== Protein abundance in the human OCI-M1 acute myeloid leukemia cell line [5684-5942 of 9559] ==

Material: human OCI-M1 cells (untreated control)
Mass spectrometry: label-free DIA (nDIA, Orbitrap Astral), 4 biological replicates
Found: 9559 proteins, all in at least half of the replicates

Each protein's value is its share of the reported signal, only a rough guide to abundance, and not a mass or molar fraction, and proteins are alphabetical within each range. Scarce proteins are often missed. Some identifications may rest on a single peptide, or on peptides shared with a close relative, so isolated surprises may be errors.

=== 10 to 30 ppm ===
AAK1 (AP2-associated protein kinase 1) [Q2M2I8]
ACBD7 (Acyl-CoA-binding domain-containing protein 7) [Q8N6N7]
ADAT3 (Probable inactive tRNA-specific adenosine deaminase-like protein 3) [Q96EY9]
AGFG2 (Arf-GAP domain and FG repeat-containing protein 2) [O95081]
AKR1B10 (Aldo-keto reductase family 1 member B10) [O60218]
AMBRA1 (Activating molecule in BECN1-regulated autophagy protein 1) [Q9C0C7]
AMD1 (S-adenosylmethionine decarboxylase proenzyme) [P17707]
AMPD3 (AMP deaminase 3) [Q01432]
ANKRD54 (Ankyrin repeat domain-containing protein 54) [Q6NXT1]
AP5Z1 (AP-5 complex subunit zeta-1) [O43299]
ARG2 (Arginase-2, mitochondrial) [P78540]
ASMTL (Probable bifunctional dTTP/UTP pyrophosphatase/methyltransferase protein) [O95671]
ATAD5 (ATPase family AAA domain-containing protein 5) [Q96QE3]
ATG12 (Ubiquitin-like protein ATG12) [O94817]
ATG2A (Autophagy-related protein 2 homolog A) [Q2TAZ0]
BCL9L (B-cell CLL/lymphoma 9-like protein) [Q86UU0]
BECN1 (Beclin-1) [Q14457]
BRAF (Serine/threonine-protein kinase B-raf) [P15056]
BUB1 (Mitotic checkpoint serine/threonine-protein kinase BUB1) [O43683]
C1GALT1 (Glycoprotein-N-acetylgalactosamine 3-beta-galactosyltransferase 1) [Q9NS00]
C1orf52 (UPF0690 protein C1orf52) [Q8N6N3]
C1RL (Complement C1r subcomponent-like protein) [Q9NZP8]
C2orf49 (Ashwin) [Q9BVC5]
CACUL1 (CDK2-associated and cullin domain-containing protein 1) [Q86Y37]
CARD16 (Caspase recruitment domain-containing protein 16) [Q5EG05]
CARD19 (Caspase recruitment domain-containing protein 19) [Q96LW7]
CARD9 (Caspase recruitment domain-containing protein 9) [Q9H257]
CASP10 (Caspase-10) [Q92851]
CASP4 (Caspase-4) [P49662]
CASP9 (Caspase-9) [P55211]
CBLL1 (E3 ubiquitin-protein ligase Hakai) [Q75N03]
CCDC117 (Coiled-coil domain-containing protein 117) [Q8IWD4]
CCDC127 (Coiled-coil domain-containing protein 127) [Q96BQ5]
CCDC174 (Coiled-coil domain-containing protein 174) [Q6PII3]
CCDC88A (Girdin) [Q3V6T2]
CCDC88C (Protein Daple) [Q9P219]
CD274 (Programmed cell death 1 ligand 1) [Q9NZQ7]
CD55 (Complement decay-accelerating factor) [P08174]
CD59 (CD59 glycoprotein) [P13987]
CDAN1 (Codanin-1) [Q8IWY9]
CDH17 (Cadherin-17) [Q12864]
CDK11A (Cyclin-dependent kinase 11A) [Q9UQ88]
CDK5RAP2 (CDK5 regulatory subunit-associated protein 2) [Q96SN8]
CDS2 (Phosphatidate cytidylyltransferase 2) [O95674]
CHCHD6 (MICOS complex subunit MIC25) [Q9BRQ6]
CHSY1 (Chondroitin sulfate synthase 1) [Q86X52]
CLDND1 (Claudin domain-containing protein 1) [Q9NY35]
CLIP1 (CAP-Gly domain-containing linker protein 1) [P30622]
CMTM3 (CKLF-like MARVEL transmembrane domain-containing protein 3) [Q96MX0]
CMTR2 (Cap-specific mRNA (nucleoside-2'-O-)-methyltransferase 2) [Q8IYT2]
CNNM3 (Metal transporter CNNM3) [Q8NE01]
CNOT8 (CCR4-NOT transcription complex subunit 8) [Q9UFF9]
COQ7 (NADPH-dependent 3-demethoxyubiquinone 3-hydroxylase, mitochondrial) [Q99807]
COX8A (Cytochrome c oxidase subunit 8A, mitochondrial) [P10176]
CPEB2 (Cytoplasmic polyadenylation element-binding protein 2) [Q7Z5Q1]
CRELD2 (Protein disulfide isomerase CRELD2) [Q6UXH1]
CSNK1G3 (Casein kinase I isoform gamma-3) [Q9Y6M4]
CTIF (CBP80/20-dependent translation initiation factor) [O43310]
CUX2 (Homeobox protein cut-like 2) [O14529]
CWC25 (Pre-mRNA-splicing factor CWC25 homolog) [Q9NXE8]
CYSTM1 (Cysteine-rich and transmembrane domain-containing protein 1) [Q9H1C7]
DCLK3 (Serine/threonine-protein kinase DCLK3) [Q9C098]
DDX59 (Probable ATP-dependent RNA helicase DDX59) [Q5T1V6]
DEGS1 (Sphingolipid delta(4)-desaturase DES1) [O15121]
DIS3L (DIS3-like exonuclease 1) [Q8TF46]
DMXL1 (DmX-like protein 1) [Q9Y485]
DNAAF2 (Protein kintoun) [Q9NVR5]
DNAJC1 (DnaJ homolog subfamily C member 1) [Q96KC8]
DNLZ (DNL-type zinc finger protein) [Q5SXM8]
DROSHA (Ribonuclease 3) [Q9NRR4]
ECT2 (Protein ECT2) [Q9H8V3]
EHHADH (Peroxisomal bifunctional enzyme) [Q08426]
EMILIN2 (EMILIN-2) [Q9BXX0]
EP300 (Histone acetyltransferase p300) [Q09472]
ERBB4 (Receptor tyrosine-protein kinase erbB-4) [Q15303]
ERCC6 (DNA excision repair protein ERCC-6) [Q03468]
ERICH1 (Glutamate-rich protein 1) [Q86X53]
ESPL1 (Separin) [Q14674]
FAM111A (Serine protease FAM111A) [Q96PZ2]
FAM120B (Constitutive coactivator of peroxisome proliferator-activated receptor gamma) [Q96EK7]
FAM86B2/FAM86B1 (Putative protein N-methyltransferase FAM86B2) [P0C5J1]
FAM89A (Protein FAM89A) [Q96GI7]
FBRSL1 (Fibrosin-1-like protein) [Q9HCM7]
FBXL6 (F-box/LRR-repeat protein 6) [Q8N531]
FBXO42 (F-box only protein 42) [Q6P3S6]
FCHO2 (F-BAR domain only protein 2) [Q0JRZ9]
FCHSD2 (F-BAR and double SH3 domains protein 2) [O94868]
FIG4 (Polyphosphoinositide phosphatase) [Q92562]
FKBP14 (Peptidyl-prolyl cis-trans isomerase FKBP14) [Q9NWM8]
FPGT (Fucose-1-phosphate guanylyltransferase) [O14772]
FSIP2 (Fibrous sheath-interacting protein 2) [Q5CZC0]
GAA (Lysosomal alpha-glucosidase) [P10253]
GBP7 (Guanylate-binding protein 7) [Q8N8V2]
GEMIN8 (Gem-associated protein 8) [Q9NWZ8]
GLB1L2 (Beta-galactosidase-1-like protein 2) [Q8IW92]
GMEB1 (Glucocorticoid modulatory element-binding protein 1) [Q9Y692]
GPS2 (G protein pathway suppressor 2) [Q13227]
GPT2 (Alanine aminotransferase 2) [Q8TD30]
GRK5 (G protein-coupled receptor kinase 5) [P34947]
GRK6 (G protein-coupled receptor kinase 6) [P43250]
GRPEL2 (GrpE protein homolog 2, mitochondrial) [Q8TAA5]
HOOK1 (Protein Hook homolog 1) [Q9UJC3]
IGSF1 (Immunoglobulin superfamily member 1) [Q8N6C5]
IL2RG (Cytokine receptor common subunit gamma) [P31785]
INO80C (INO80 complex subunit C) [Q6PI98]
INO80E (INO80 complex subunit E) [Q8NBZ0]
INPP1 (Inositol polyphosphate 1-phosphatase) [P49441]
INTS12 (Integrator complex subunit 12) [Q96CB8]
ITM2A (Integral membrane protein 2A) [O43736]
JADE1 (Protein Jade-1) [Q6IE81]
KANSL1 (KAT8 regulatory NSL complex subunit 1) [Q7Z3B3]
KAT6A (Histone acetyltransferase KAT6A) [Q92794]
KDM5A (Lysine-specific demethylase 5A) [P29375]
KIF3A (Kinesin-like protein KIF3A) [Q9Y496]
KNL1 (Outer kinetochore KNL1 complex subunit KNL1) [Q8NG31]
LAT (Linker for activation of T-cells family member 1) [O43561]
LDLRAP1 (Low density lipoprotein receptor adapter protein 1) [Q5SW96]
LIMK1 (LIM domain kinase 1) [P53667]
LONP2 (Lon protease homolog 2, peroxisomal) [Q86WA8]
LPCAT4 (Lysophospholipid acyltransferase LPCAT4) [Q643R3]
LRG1 (Leucine-rich alpha-2-glycoprotein) [P02750]
LRRC32 (Transforming growth factor beta activator LRRC32) [Q14392]
LZTR1 (Leucine-zipper-like transcriptional regulator 1) [Q8N653]
MACC1 (Metastasis-associated in colon cancer protein 1) [Q6ZN28]
MAGI1 (Membrane-associated guanylate kinase, WW and PDZ domain-containing protein 1) [Q96QZ7]
MAN1A2 (Mannosyl-oligosaccharide 1,2-alpha-mannosidase IB) [O60476]
MAOB (Amine oxidase [flavin-containing] B) [P27338]
MAP2K4 (Dual specificity mitogen-activated protein kinase kinase 4) [P45985]
MAP3K2 (Mitogen-activated protein kinase kinase kinase 2) [Q9Y2U5]
MARF1 (Meiosis regulator and mRNA stability factor 1) [Q9Y4F3]
MCRIP2 (MAPK regulated corepressor interacting protein 2) [Q9BUT9]
MCRS1 (Microspherule protein 1) [Q96EZ8]
MED19 (Mediator of RNA polymerase II transcription subunit 19) [A0JLT2]
MED29 (Mediator of RNA polymerase II transcription subunit 29) [Q9NX70]
MFSD1 (Lysosomal dipeptide transporter MFSD1) [Q9H3U5]
MID1IP1 (Mid1-interacting protein 1) [Q9NPA3]
MIDEAS (Mitotic deacetylase-associated SANT domain protein) [Q6PJG2]
MIEF1 (Mitochondrial dynamics protein MIEF1) [Q9NQG6]
MIS18BP1 (Mis18-binding protein 1) [Q6P0N0]
MON1B (Vacuolar fusion protein MON1 homolog B) [Q7L1V2]
MROH1 (Maestro heat-like repeat-containing protein family member 1) [Q8NDA8]
MRPL32 (Large ribosomal subunit protein bL32m) [Q9BYC8]
MSL2 (E3 ubiquitin-protein ligase MSL2) [Q9HCI7]
MTF2 (Metal-response element-binding transcription factor 2) [Q9Y483]
MTG2 (Mitochondrial ribosome-associated GTPase 2) [Q9H4K7]
MTHFSD (Methenyltetrahydrofolate synthase domain-containing protein) [Q2M296]
MTMR9 (Myotubularin-related protein 9) [Q96QG7]
NAA30 (N-alpha-acetyltransferase 30) [Q147X3]
NAA80 (N-alpha-acetyltransferase 80) [Q93015]
NAB1 (NGFI-A-binding protein 1) [Q13506]
NABP2 (SOSS complex subunit B1) [Q9BQ15]
NANP (N-acylneuraminate-9-phosphatase) [Q8TBE9]
NES (Nestin) [P48681]
NF2 (Merlin) [P35240]
NFKBIA (NF-kappa-B inhibitor alpha) [P25963]
NKAPD1 (Uncharacterized protein NKAPD1) [Q6ZUT1]
NOL12 (Nucleolar protein 12) [Q9UGY1]
NOL3 (Nucleolar protein 3) [O60936]
NOPCHAP1 (NOP protein chaperone 1) [Q8N5I9]
NR2F2 (COUP transcription factor 2) [P24468]
NSRP1 (Nuclear speckle splicing regulatory protein 1) [Q9H0G5]
OPTN (Optineurin) [Q96CV9]
OSGEPL1 (tRNA N6-adenosine threonylcarbamoyltransferase, mitochondrial) [Q9H4B0]
PANK1 (Pantothenate kinase 1) [Q8TE04]
PANK2 (Pantothenate kinase 2, mitochondrial) [Q9BZ23]
PARL (Presenilin-associated rhomboid-like protein, mitochondrial) [Q9H300]
PCBD2 (Pterin-4-alpha-carbinolamine dehydratase 2) [Q9H0N5]
PDSS2 (All trans-polyprenyl-diphosphate synthase PDSS2) [Q86YH6]
PDZD11 (PDZ domain-containing protein 11) [Q5EBL8]
PITPNM1 (Membrane-associated phosphatidylinositol transfer protein 1) [O00562]
PLCH1 (1-phosphatidylinositol 4,5-bisphosphate phosphodiesterase eta-1) [Q4KWH8]
PLXNB2 (Plexin-B2) [O15031]
PMS2 (Mismatch repair endonuclease PMS2) [P54278]
PNKD (Probable thioesterase PNKD) [Q8N490]
POGK (Pogo transposable element with KRAB domain) [Q9P215]
POLE2 (DNA polymerase epsilon subunit 2) [P56282]
POLR2M (DNA-directed RNA polymerase II subunit GRINL1A) [P0CAP2]
POMP (Proteasome maturation protein) [Q9Y244]
PPFIA3 (Liprin-alpha-3) [O75145]
PPP1R11 (E3 ubiquitin-protein ligase PPP1R11) [O60927]
PPP1R2 (Protein phosphatase inhibitor 2) [P41236]
PRMT9 (Protein arginine N-methyltransferase 9) [Q6P2P2]
PRTFDC1 (Phosphoribosyltransferase domain-containing protein 1) [Q9NRG1]
PSD4 (PH and SEC7 domain-containing protein 4) [Q8NDX1]
PTTG1 (Securin) [O95997]
PXN (Paxillin) [P49023]
RAB2B (Ras-related protein Rab-2B) [Q8WUD1]
RAD54B (DNA repair and recombination protein RAD54B) [Q9Y620]
RAI1 (Retinoic acid-induced protein 1) [Q7Z5J4]
RAMAC (RNA guanine-N7 methyltransferase activating subunit) [Q9BTL3]
RBM47 (RNA-binding protein 47) [A0AV96]
RFX5 (DNA-binding protein RFX5) [P48382]
RIOK3 (Serine/threonine-protein kinase RIO3) [O14730]
RLIG1 (RNA ligase 1) [Q8N999]
RNF181 (E3 ubiquitin-protein ligase RNF181) [Q9P0P0]
RNF31 (E3 ubiquitin-protein ligase RNF31) [Q96EP0]
RPAIN (RPA-interacting protein) [Q86UA6]
RPS6KA5 (Ribosomal protein S6 kinase alpha-5) [O75582]
RSAD2 (S-adenosylmethionine-dependent nucleotide dehydratase RSAD2) [Q8WXG1]
RTTN (Rotatin) [Q86VV8]
SDHAF2 (Succinate dehydrogenase assembly factor 2, mitochondrial) [Q9NX18]
SDHAF3 (Succinate dehydrogenase assembly factor 3, mitochondrial) [Q9NRP4]
SDR39U1 (Epimerase family protein SDR39U1) [Q9NRG7]
SEC14L1 (SEC14-like protein 1) [Q92503]
SGMS1 (Phosphatidylcholine:ceramide cholinephosphotransferase 1) [Q86VZ5]
SHCBP1 (SHC SH2 domain-binding protein 1) [Q8NEM2]
SIN3B (Paired amphipathic helix protein Sin3b) [O75182]
SKAP2 (Src kinase-associated phosphoprotein 2) [O75563]
SKI (Ski oncogene) [P12755]
SLC12A7 (Solute carrier family 12 member 7) [Q9Y666]
SLC25A25 (Mitochondrial adenyl nucleotide antiporter SLC25A25) [Q6KCM7]
SLC27A1 (Long-chain fatty acid transport protein 1) [Q6PCB7]
SLC35F2 (Solute carrier family 35 member F2) [Q8IXU6]
SLC37A4 (Glucose-6-phosphate exchanger SLC37A4) [O43826]
SLMAP (Sarcolemmal membrane-associated protein) [Q14BN4]
SMAD5 (Mothers against decapentaplegic homolog 5) [Q99717]
SMCR8 (Guanine nucleotide exchange protein SMCR8) [Q8TEV9]
SMIM8 (Small integral membrane protein 8) [Q96KF7]
SMTN (Smoothelin) [P53814]
SNCB (Beta-synuclein) [Q16143]
SP3 (Transcription factor Sp3) [Q02447]
TAF3 (Transcription initiation factor TFIID subunit 3) [Q5VWG9]
TAF5 (Transcription initiation factor TFIID subunit 5) [Q15542]
TAPBPL (Tapasin-related protein) [Q9BX59]
TBC1D7 (TBC1 domain family member 7) [Q9P0N9]
TBCK (TBC domain-containing protein kinase-like protein) [Q8TEA7]
TEX30 (Testis-expressed protein 30) [Q5JUR7]
TFR2 (Transferrin receptor protein 2) [Q9UP52]
TIMMDC1 (Complex I assembly factor TIMMDC1, mitochondrial) [Q9NPL8]
TLK1 (Serine/threonine-protein kinase tousled-like 1) [Q9UKI8]
TLR3 (Toll-like receptor 3) [O15455]
TMEM164 (Transmembrane protein 164) [Q5U3C3]
TMEM87B (Transmembrane protein 87B) [Q96K49]
TNFRSF1B (Tumor necrosis factor receptor superfamily member 1B) [P20333]
TOMM40L (Mitochondrial import receptor subunit TOM40B) [Q969M1]
TRAPPC13 (Trafficking protein particle complex subunit 13) [A5PLN9]
TRAPPC9 (Trafficking protein particle complex subunit 9) [Q96Q05]
TRIM14 (Tripartite motif-containing protein 14) [Q14142]
TRIM38 (E3 ubiquitin-protein ligase TRIM38) [O00635]
TRMT61B (tRNA (adenine(58)-N(1))-methyltransferase, mitochondrial) [Q9BVS5]
TRMU (Mitochondrial tRNA-specific 2-thiouridylase 1) [O75648]
TSC1 (Hamartin) [Q92574]
TUBGCP6 (Gamma-tubulin complex component 6) [Q96RT7]
UBE2D1 (Ubiquitin-conjugating enzyme E2 D1) [P51668]
UPRT (Uracil phosphoribosyltransferase homolog) [Q96BW1]
USP41 (Putative ubiquitin carboxyl-terminal hydrolase 41) [Q3LFD5]
VPS8 (Vacuolar protein sorting-associated protein 8 homolog) [Q8N3P4]
WBP4 (WW domain-binding protein 4) [O75554]
WDR35 (WD repeat-containing protein 35) [Q9P2L0]
WDR62 (WD repeat-containing protein 62) [O43379]
WEE1 (Wee1-like protein kinase) [P30291]
YAF2 (YY1-associated factor 2) [Q8IY57]
ZC2HC1A (Zinc finger C2HC domain-containing protein 1A) [Q96GY0]
ZDHHC20 (Palmitoyltransferase ZDHHC20) [Q5W0Z9]
ZFPM1 (Zinc finger protein ZFPM1) [Q8IX07]
ZMIZ1 (Zinc finger MIZ domain-containing protein 1) [Q9ULJ6]
ZNF22 (Zinc finger protein 22) [P17026]
ZNF768 (Zinc finger protein 768) [Q9H5H4]
ZSWIM8 (Zinc finger SWIM domain-containing protein 8) [A7E2V4]